# LOC_Os12g04440 (2-isopropylmalate synthase) in Oryza sativa

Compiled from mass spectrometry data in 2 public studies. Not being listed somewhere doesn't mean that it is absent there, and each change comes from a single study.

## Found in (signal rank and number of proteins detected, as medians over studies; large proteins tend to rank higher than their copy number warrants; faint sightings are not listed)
anther: rank 180 of 1700 (1 study)
shoot (Oryza sativa with Rhizoctonia solani): rank 400 of 4300 (1 study)
shoot: rank 420 of 4300 (1 study)

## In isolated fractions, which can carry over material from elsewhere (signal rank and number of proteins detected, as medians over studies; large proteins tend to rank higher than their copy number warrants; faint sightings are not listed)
shoot, extracellular vesicles (Oryza sativa with Rhizoctonia solani): rank 920 of 3300 (1 study)
shoot, extracellular vesicles: rank 1100 of 3900 (1 study)